Clusterin-like protein 1 (CLUL1), Homo sapiens [Q15846]

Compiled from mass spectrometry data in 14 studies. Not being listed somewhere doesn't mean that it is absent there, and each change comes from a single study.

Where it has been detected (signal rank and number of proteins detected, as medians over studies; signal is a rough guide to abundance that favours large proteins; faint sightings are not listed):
vitreous humor: #170 of 600 (4 studies, 120 to 440)
aqueous humor: #360 of 780 (5 studies, 160 to 520)
cerebrospinal fluid: #660 of 1100 (2 studies, 540 to 790)

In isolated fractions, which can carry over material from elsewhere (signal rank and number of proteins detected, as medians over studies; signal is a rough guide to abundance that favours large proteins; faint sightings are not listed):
hippocampus, lysis buffer extract: #1200 of 4300 (1 study)

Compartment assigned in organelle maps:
nucleus (UniProt gives secreted): NCI-H1975 cells
cytosol (UniProt gives secreted): NCI-H2009 cells

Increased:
term vs second trimester gestation, in extracellular vesicles isolated from human amniotic fluid: 3.7× (n=6)